**Xanthine phosphoribosyltransferase 1 (NCU05542) in Neurospora crassa**

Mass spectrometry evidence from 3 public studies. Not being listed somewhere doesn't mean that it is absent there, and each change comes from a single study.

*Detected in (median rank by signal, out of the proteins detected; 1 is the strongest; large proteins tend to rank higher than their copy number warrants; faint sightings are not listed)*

conidia — #1100 of 3600 (1 study)
cultured cells — #1300 of 3200 (2 studies, 1300 to 1400)
mycelium — #1700 of 3600 (1 study)